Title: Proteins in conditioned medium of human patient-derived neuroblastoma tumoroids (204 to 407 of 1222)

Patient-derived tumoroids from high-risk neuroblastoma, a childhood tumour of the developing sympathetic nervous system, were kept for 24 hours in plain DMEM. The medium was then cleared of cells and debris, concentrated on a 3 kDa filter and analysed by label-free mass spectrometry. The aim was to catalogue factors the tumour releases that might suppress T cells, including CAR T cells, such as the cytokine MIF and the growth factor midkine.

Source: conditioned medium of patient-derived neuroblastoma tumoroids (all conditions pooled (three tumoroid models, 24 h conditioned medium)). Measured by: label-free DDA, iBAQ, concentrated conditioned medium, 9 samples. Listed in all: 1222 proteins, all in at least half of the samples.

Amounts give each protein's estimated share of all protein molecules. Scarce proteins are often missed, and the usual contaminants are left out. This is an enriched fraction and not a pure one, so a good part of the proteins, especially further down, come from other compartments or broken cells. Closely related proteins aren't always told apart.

Gene	Accession	Protein	Amount (%)	Seen in	Usual location
SERBP1	Q8NC51	SERPINE1 mRNA-binding protein 1	0.088	9/9	cytoplasm and nucleus
RPL10	P27635	Large ribosomal subunit protein uL16	0.088	9/9	cytoplasm
SNRPG/SNRPGP15	P62308	Small nuclear ribonucleoprotein G	0.087	9/9	cytoplasm and cytosol
TPM4	P67936	Tropomyosin alpha-4 chain	0.087	6/9	cytoplasm and cytoskeleton
PTGES3	Q15185	Prostaglandin E synthase 3	0.086	9/9	cytoplasm
GLOD4	Q9HC38	Glyoxalase domain-containing protein 4	0.086	9/9	mitochondrion
FBLN1	P23142	Fibulin-1	0.086	9/9	secreted and extracellular space
RPL22	P35268	Large ribosomal subunit protein eL22	0.085	9/9	cytoplasm
MAP1B	P46821	Microtubule-associated protein 1B	0.085	9/9	cytoplasm and cytoskeleton
FUS	P35637	RNA-binding protein FUS	0.084	9/9	nucleus
SCG5	P05408	Neuroendocrine protein 7B2	0.084	9/9	secreted
GOT1	P17174	Aspartate aminotransferase, cytoplasmic	0.083	9/9	cytoplasm
HNRNPA3	P51991	Heterogeneous nuclear ribonucleoprotein A3	0.083	9/9	nucleus
SRSF7	Q16629	Serine/arginine-rich splicing factor 7	0.083	9/9	nucleus and cytoplasm
CCT3	P49368	T-complex protein 1 subunit gamma	0.082	9/9	cytoplasm
PRDX5	P30044	Peroxiredoxin-5, mitochondrial	0.082	9/9	mitochondrion and cytoplasm
IGF2	P01344	Insulin-like growth factor 2	0.082	9/9	secreted
PDCD5	O14737	Programmed cell death protein 5	0.082	9/9	
ATP6V1G1/ATP6V1G2	O75348	V-type proton ATPase subunit G 1	0.082	9/9	apical cell membrane
CLU	P10909	Clusterin	0.082	6/9	secreted and cytoplasm
SNU13	P55769	NHP2-like protein 1	0.081	6/9	nucleus and nucleolus
RPL27	P61353	Large ribosomal subunit protein eL27	0.081	9/9	cytoplasm and cytosol
RPL30	P62888	Large ribosomal subunit protein eL30	0.08	9/9	cytoplasm
RPS11	P62280	Small ribosomal subunit protein uS17	0.079	9/9	cytoplasm and nucleus
P4HB	P07237	Protein disulfide-isomerase	0.079	9/9	endoplasmic reticulum and melanosome
PNP	P00491	Purine nucleoside phosphorylase	0.078	9/9	cytoplasm
ACTN1	P12814	Alpha-actinin-1	0.077	9/9	cytoplasm and cytoskeleton
PCBP1	Q15365	Poly(rC)-binding protein 1	0.076	9/9	nucleus and cytoplasm
RPS14	P62263	Small ribosomal subunit protein uS11	0.075	9/9	cytoplasm and nucleus
HSPA1A/HSPA1B	P0DMV8	Heat shock 70 kDa protein 1A	0.075	9/9	cytoplasm and nucleus
SPARC	P09486	SPARC	0.074	7/9	secreted and extracellular space
RPL36A/RPL36AL	P83881	Large ribosomal subunit protein eL42	0.074	9/9	cytoplasm
H1-5	P16401	Histone H1.5	0.074	9/9	nucleus and chromosome
SNRPF	P62306	Small nuclear ribonucleoprotein F	0.074	6/9	cytoplasm and cytosol
SEPTIN11	Q9NVA2	Septin-11	0.073	9/9	cytoplasm and cytoskeleton
RPS16	P62249	Small ribosomal subunit protein uS9	0.073	9/9	cytoplasm and nucleus
RPL13A	P40429	Large ribosomal subunit protein uL13	0.072	9/9	cytoplasm
CCT5	P48643	T-complex protein 1 subunit epsilon	0.072	9/9	cytoplasm and cytoskeleton
CRMP1	X5DNI1	Dihydropyrimidinase-related protein 1	0.072	9/9	
PSMA1	P25786	Proteasome subunit alpha type-1	0.072	9/9	cytoplasm and nucleus
PSMB2	P49721	Proteasome subunit beta type-2	0.071	9/9	cytoplasm and nucleus
UBE2L3/UBE2L5	P68036	Ubiquitin-conjugating enzyme E2 L3	0.07	9/9	nucleus and cytoplasm
B2R5J1	B2R5J1	cDNA, FLJ92494, highly similar to Homo sapiens GABA(A) receptor-associated protein (GABARAP), mRNA	0.07	9/9	
PCNA	P12004	Proliferating cell nuclear antigen	0.07	9/9	nucleus
FUBP1	Q96AE4	Far upstream element-binding protein 1	0.07	9/9	nucleus
CCT2	P78371	T-complex protein 1 subunit beta	0.07	9/9	cytoplasm
RPS4X	P62701	Small ribosomal subunit protein eS4, X isoform	0.07	9/9	cytoplasm and nucleus
RPS3A	P61247	Small ribosomal subunit protein eS1	0.068	9/9	cytoplasm and nucleus
F4ZW66	F4ZW66	NF110b	0.068	9/9	
DYNLL1	P63167	Dynein light chain 1, cytoplasmic	0.068	9/9	cytoplasm and cytoskeleton
RACK1	P63244	Small ribosomal subunit protein RACK1	0.068	9/9	cell membrane and cytoplasm
PFDN2	Q9UHV9	Prefoldin subunit 2	0.066	9/9	nucleus and cytoplasm
NELL2	Q99435	Protein kinase C-binding protein NELL2	0.066	9/9	secreted
PSMA5	P28066	Proteasome subunit alpha type-5	0.066	9/9	cytoplasm and nucleus
PSMB6	P28072	Proteasome subunit beta type-6	0.065	9/9	cytoplasm and nucleus
NUTF2	P61970	Nuclear transport factor 2	0.065	9/9	cytoplasm and cytosol
RPL32	P62910	Large ribosomal subunit protein eL32	0.065	9/9	cytoplasm
TALDO1	P37837	Transaldolase	0.064	9/9	nucleus and cytoplasm
PRKCSH	P14314	Glucosidase 2 subunit beta	0.064	9/9	endoplasmic reticulum
PSMA3	P25788	Proteasome subunit alpha type-3	0.063	9/9	cytoplasm and nucleus
RPS19	P39019	Small ribosomal subunit protein eS19	0.063	9/9	cytoplasm and nucleus
HNRNPH1	P31943	Heterogeneous nuclear ribonucleoprotein H	0.062	9/9	nucleus and nucleoplasm
RBMX/RBMXL1	P38159	RNA-binding motif protein, X chromosome	0.062	9/9	nucleus
PGD	P52209	6-phosphogluconate dehydrogenase, decarboxylating	0.062	9/9	cytoplasm
CCT7	Q99832	T-complex protein 1 subunit eta	0.062	9/9	cytoplasm
NONO	Q15233	Non-POU domain-containing octamer-binding protein	0.061	9/9	nucleus and nucleolus
ATOX1	O00244	Copper transport protein ATOX1	0.061	9/9	
DDX39B	Q13838	Spliceosome RNA helicase DDX39B	0.061	9/9	nucleus and cytoplasm
SMAP	O00193	Small acidic protein	0.061	9/9	
RPS2	P15880	Small ribosomal subunit protein uS5	0.06	9/9	cytoplasm and nucleus
PSMB4	P28070	Proteasome subunit beta type-4	0.06	9/9	cytoplasm and nucleus
NASP	P49321	Nuclear autoantigenic sperm protein	0.06	9/9	cytoplasm and nucleus
RPL3	P39023	Large ribosomal subunit protein uL3	0.059	9/9	nucleus and nucleolus
PFDN5	Q99471	Prefoldin subunit 5	0.059	9/9	nucleus and cytoplasm
ACLY	P53396	ATP-citrate synthase	0.059	9/9	cytoplasm and cytosol
PSMB5	P28074	Proteasome subunit beta type-5	0.058	9/9	cytoplasm and nucleus
TH	P07101	Tyrosine 3-monooxygenase	0.057	9/9	cytoplasm and perinuclear region
LGALS3BP	Q08380	Galectin-3-binding protein	0.057	7/9	secreted and extracellular space
EEF1D	E9PRY8	Elongation factor 1-delta	0.057	9/9	
PSMB3	P49720	Proteasome subunit beta type-3	0.057	9/9	cytoplasm and nucleus
MAP1LC3B/MAP1LC3B2	Q9GZQ8	Microtubule-associated protein 1 light chain 3 beta	0.056	9/9	cytoplasmic vesicle and autophagosome membrane
LMNA	P02545	Prelamin-A/C	0.056	8/9	nucleus and nucleoplasm
XRCC5	P13010	X-ray repair cross-complementing protein 5	0.056	9/9	nucleus and nucleolus
ERP29	P30040	Endoplasmic reticulum resident protein 29	0.056	9/9	endoplasmic reticulum and melanosome
UBE2D3/UBE2D2	P61077	Ubiquitin-conjugating enzyme E2 D3	0.055	6/9	cell membrane and endosome membrane
EZR	P15311	Ezrin	0.055	9/9	apical cell membrane and cell projection
NUDC	Q9Y266	Nuclear migration protein nudC	0.055	9/9	cytoplasm and cytoskeleton
RPL26/RPL26L1	P61254	Large ribosomal subunit protein uL24	0.055	9/9	cytoplasm
MAGOHB/MAGOH	Q96A72	Protein mago nashi homolog 2	0.055	9/9	nucleus
MAPRE1	Q15691	Microtubule-associated protein RP/EB family member 1	0.055	9/9	cytoplasm and cytoskeleton
NUDT5	Q9UKK9	ADP-sugar pyrophosphatase	0.054	9/9	nucleus
CDH2	P19022	Cadherin-2	0.054	9/9	cell membrane and sarcolemma
HSPH1	Q92598	Heat shock protein 105 kDa	0.054	9/9	cytoplasm
DYNLRB1/DYNLRB2	Q9NP97	Dynein light chain roadblock-type 1	0.054	9/9	cytoplasm and cytoskeleton
EIF4A1	P60842	Eukaryotic initiation factor 4A-I	0.053	9/9	cytoplasm and perinuclear region
PFDN1	O60925	Prefoldin subunit 1	0.053	9/9	
DPYSL5	Q9BPU6	Dihydropyrimidinase-related protein 5	0.053	9/9	cytoplasm
RBM8A	Q9Y5S9	RNA-binding protein 8A	0.053	9/9	nucleus and cytoplasm
PSME1	Q06323	Proteasome activator complex subunit 1	0.053	8/9	
PTBP1	P26599	Polypyrimidine tract-binding protein 1	0.052	9/9	nucleus
RPL23A	P62750	Large ribosomal subunit protein uL23	0.052	9/9	cytoplasm and nucleus
CLTC	Q00610	Clathrin heavy chain 1	0.052	9/9	cytoplasmic vesicle membrane and membrane
CCT4	P50991	T-complex protein 1 subunit delta	0.051	9/9	cytoplasm and melanosome
RPL28	P46779	Large ribosomal subunit protein eL28	0.051	9/9	cytoplasm
EIF1	P41567	Eukaryotic translation initiation factor 1	0.051	9/9	cytoplasm
GOT2	P00505	Aspartate aminotransferase, mitochondrial	0.051	9/9	mitochondrion and cell membrane
FDPS	P14324	Farnesyl pyrophosphate synthase	0.051	9/9	cytoplasm
H1-0	P07305	Histone H1.0	0.05	6/9	nucleus and chromosome
HNRNPL	P14866	Heterogeneous nuclear ribonucleoprotein L	0.05	9/9	nucleus and nucleoplasm
PSMA2	P25787	Proteasome subunit alpha type-2	0.05	9/9	cytoplasm and nucleus
KHSRP	Q92945	Far upstream element-binding protein 2	0.05	9/9	nucleus and cytoplasm
TXNDC17	Q9BRA2	Thioredoxin domain-containing protein 17	0.05	9/9	cytoplasm
MYL12A/MYL12B/MYL9	P19105	Myosin regulatory light chain 12A	0.05	9/9	
RPS26/RPS26P11	P62854	Small ribosomal subunit protein eS26	0.05	9/9	cytoplasm and cytosol
TUBB2B	Q9BVA1	Tubulin beta-2B chain	0.05	9/9	cytoplasm and cytoskeleton
PSMB1	P20618	Proteasome subunit beta type-1	0.05	9/9	cytoplasm and nucleus
GNPDA1	P46926	Glucosamine-6-phosphate deaminase 1	0.048	9/9	cytoplasm
CUTA	O60888	Protein CutA	0.048	9/9	
HSBP1	O75506	Heat shock factor-binding protein 1	0.048	9/9	nucleus
RPS24	P62847	Small ribosomal subunit protein eS24	0.047	9/9	cytoplasm and nucleus
SNRPA	P09012	U1 small nuclear ribonucleoprotein A	0.047	9/9	nucleus
GGH	Q92820	Gamma-glutamyl hydrolase	0.047	9/9	secreted and extracellular space
CPE	P16870	Carboxypeptidase E	0.047	9/9	cytoplasmic vesicle and secretory vesicle
EWSR1	Q01844	RNA-binding protein EWS	0.047	9/9	nucleus and cytoplasm
NAP1L1	P55209	Nucleosome assembly protein 1-like 1	0.047	9/9	nucleus and melanosome
PDIA6	Q15084	Protein disulfide-isomerase A6	0.047	9/9	endoplasmic reticulum and cell membrane
CHCHD2/CHCHD2P9	Q9Y6H1	Coiled-coil-helix-coiled-coil-helix domain-containing protein 2	0.046	9/9	nucleus and mitochondrion
DENR	O43583	Density-regulated protein	0.046	9/9	cytoplasm
CYGB	Q8WWM9	Cytoglobin	0.046	9/9	cytoplasm and nucleus
ANP32E	Q9BTT0	Acidic leucine-rich nuclear phosphoprotein 32 family member E	0.046	9/9	cytoplasm and nucleus
SERPINE2	P07093	Glia-derived nexin	0.045	6/9	secreted and extracellular space
PCBD1	P61457	Pterin-4-alpha-carbinolamine dehydratase	0.045	9/9	cytoplasm and nucleus
DCTN2	Q13561	Dynactin subunit 2	0.045	9/9	cytoplasm and cytoskeleton
RAB11B/RAB11A	Q15907	Ras-related protein Rab-11B	0.045	7/9	recycling endosome membrane and cytoplasmic vesicle
RTN3	O95197	Reticulon-3	0.045	7/9	endoplasmic reticulum and Golgi
MTPN	P58546	Myotrophin	0.045	8/9	cytoplasm and nucleus
DPYSL3	Q14195	Dihydropyrimidinase-related protein 3	0.045	9/9	cytoplasm and cell projection
ACP1	P24666	Low molecular weight phosphotyrosine protein phosphatase	0.044	9/9	cytoplasm
MAPT	P10636	Microtubule-associated protein tau	0.044	9/9	cytoplasm and cytosol
SNRNP70	P08621	U1 small nuclear ribonucleoprotein 70 kDa	0.044	9/9	nucleus and nucleoplasm
ABRACL	Q9P1F3	Costars family protein ABRACL	0.043	9/9	
ALYREF	Q86V81	THO complex subunit 4	0.043	9/9	nucleus and cytoplasm
LTA4H	P09960	Leukotriene A-4 hydrolase	0.043	9/9	cytoplasm
PRDX3	P30048	Thioredoxin-dependent peroxide reductase, mitochondrial	0.043	9/9	mitochondrion and cytoplasm
PCMT1	P22061	Protein-L-isoaspartate(D-aspartate) O-methyltransferase	0.043	9/9	cytoplasm and cytosol
ADH5	P11766	Alcohol dehydrogenase class-3	0.043	9/9	cytoplasm
MANF	P55145	Mesencephalic astrocyte-derived neurotrophic factor	0.043	9/9	secreted and endoplasmic reticulum
RPL11	P62913	Large ribosomal subunit protein uL5	0.042	9/9	nucleus and nucleolus
GGCT	O75223	Gamma-glutamylcyclotransferase	0.042	9/9	
CNDP2	Q96KP4	Cytosolic non-specific dipeptidase	0.042	9/9	cytoplasm
RBP1	P09455	Retinol-binding protein 1	0.042	9/9	cytoplasm and lipid droplet
SEPTIN7	Q16181	Septin-7	0.042	9/9	cytoplasm and chromosome
MRPL12	P52815	Large ribosomal subunit protein bL12m	0.041	9/9	mitochondrion
SKP1	P63208	S-phase kinase-associated protein 1	0.041	9/9	
RPL35A	P18077	Large ribosomal subunit protein eL33	0.041	9/9	cytoplasm
UBA1	P22314	Ubiquitin-like modifier-activating enzyme 1	0.041	9/9	cytoplasm and mitochondrion
RPS18	P62269	Small ribosomal subunit protein uS13	0.041	9/9	cytoplasm
EIF4EBP1	Q13541	Eukaryotic translation initiation factor 4E-binding protein 1	0.041	5/9	cytoplasm and nucleus
CAPZB	P47756	F-actin-capping protein subunit beta	0.041	9/9	cytoplasm and cytoskeleton
NCAM1	P13591	Neural cell adhesion molecule 1	0.04	9/9	cell membrane and secreted
GNB1	P62873	Guanine nucleotide-binding protein G(I)/G(S)/G(T) subunit beta-1	0.04	9/9	
FASN	P49327	Fatty acid synthase	0.04	9/9	cytoplasm and melanosome
RPS15A	P62244	Small ribosomal subunit protein uS8	0.04	9/9	cytoplasm and nucleus
PSAP	P07602	Prosaposin	0.04	9/9	lysosome and secreted
SEPTIN2	Q15019	Septin-2	0.039	9/9	cytoplasm and cytoskeleton
DPY30	Q9C005	Protein dpy-30 homolog	0.039	9/9	nucleus and Golgi
DDAH1	O94760	N(G),N(G)-dimethylarginine dimethylaminohydrolase 1	0.038	7/9	
SNRPE	P62304	Small nuclear ribonucleoprotein E	0.038	6/9	cytoplasm and cytosol
RPS20	P60866	Small ribosomal subunit protein uS10	0.038	9/9	cytoplasm
AKR1A1	P14550	Aldo-keto reductase family 1 member A1	0.038	9/9	cytoplasm and cytosol
SNRPA1	P09661	U2 small nuclear ribonucleoprotein A'	0.038	9/9	nucleus
BCAT1	P54687	Branched-chain-amino-acid aminotransferase, cytosolic	0.038	8/9	cytoplasm
SNRPB/SNRPN	P14678	Small nuclear ribonucleoprotein-associated proteins B and B'	0.038	9/9	cytoplasm and cytosol
EEF1A2	Q05639	Elongation factor 1-alpha 2	0.037	9/9	endoplasmic reticulum
KPNB1	Q14974	Importin subunit beta-1	0.037	9/9	cytoplasm and nucleus
CBX5	P45973	Chromobox protein homolog 5	0.037	9/9	nucleus and chromosome
PSME3	P61289	Proteasome activator complex subunit 3	0.037	9/9	nucleus and cytoplasm
CBX1	P83916	Chromobox protein homolog 1	0.037	9/9	nucleus
NUDT21	O43809	Cleavage and polyadenylation specificity factor subunit 5	0.036	9/9	nucleus and cytoplasm
DDB1	Q16531	DNA damage-binding protein 1	0.036	9/9	cytoplasm and nucleus
RPL17	P18621	Large ribosomal subunit protein uL22	0.036	9/9	cytoplasm
LASP1	Q14847	LIM and SH3 domain protein 1	0.036	9/9	cytoplasm and cell cortex
CLIC1	O00299	Chloride intracellular channel protein 1	0.036	9/9	nucleus and cytoplasm
SYNCRIP	O60506	Heterogeneous nuclear ribonucleoprotein Q	0.036	9/9	cytoplasm and microsome
ARPC3	O15145	Actin-related protein 2/3 complex subunit 3	0.036	9/9	cytoplasm and cytoskeleton
FKBP3	Q00688	Peptidyl-prolyl cis-trans isomerase FKBP3	0.035	9/9	nucleus
TUBB3	Q13509	Tubulin beta-3 chain	0.035	9/9	cytoplasm and cytoskeleton
ILF2	Q12905	Interleukin enhancer-binding factor 2	0.035	9/9	nucleus and nucleolus
ESD	P10768	S-formylglutathione hydrolase	0.035	9/9	cytoplasm and cytoplasmic vesicle
LSM2	Q9Y333	U6 snRNA-associated Sm-like protein LSm2	0.035	6/9	nucleus
TPD52	P55327	Tumor protein D52	0.034	6/9	
U2AF2	P26368	Splicing factor U2AF 65 kDa subunit	0.034	9/9	nucleus
SRP14	P37108	Signal recognition particle 14 kDa protein	0.034	9/9	cytoplasm
ACTR2	P61160	Actin-related protein 2	0.033	9/9	cytoplasm and cytoskeleton
PARP1	P09874	Poly [ADP-ribose] polymerase 1	0.033	9/9	chromosome and nucleus
COL6A1	P12109	Collagen alpha-1(VI) chain	0.033	9/9	secreted and extracellular space
COX17	Q14061	Cytochrome c oxidase copper chaperone	0.033	8/9	mitochondrion and cytoplasm
CAND1	Q86VP6	Cullin-associated NEDD8-dissociated protein 1	0.033	9/9	cytoplasm and nucleus
EIF1AX/EIF1AY	P47813	Eukaryotic translation initiation factor 1A, X-chromosomal	0.033	9/9	cytoplasm
SCG3	Q8WXD2	Secretogranin-3	0.033	9/9	cytoplasmic vesicle and secretory vesicle
BTF3L4	Q96K17	Transcription factor BTF3 homolog 4	0.033	9/9	
PDAP1	Q13442	28 kDa heat- and acid-stable phosphoprotein	0.033	9/9	
RPS5	P46782	Small ribosomal subunit protein uS7	0.032	9/9	cytoplasm and nucleus
RPS27	P42677	Small ribosomal subunit protein eS27	0.032	8/9	cytoplasm and nucleus